Hordeum vulgare A0A287TLK4 – Uncharacterized protein

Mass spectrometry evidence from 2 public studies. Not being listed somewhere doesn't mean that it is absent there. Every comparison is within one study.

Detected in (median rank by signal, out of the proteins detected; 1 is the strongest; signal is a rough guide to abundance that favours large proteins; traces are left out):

root | #820 of 1900 (1 study)
shoot | #970 of 1800 (1 study)

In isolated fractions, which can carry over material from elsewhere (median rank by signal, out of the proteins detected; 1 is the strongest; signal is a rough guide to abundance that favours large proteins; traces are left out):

root tip, chromosome-depleted fraction | #440 of 4200 (1 study)
root tip, chromosomes | #720 of 3400 (1 study)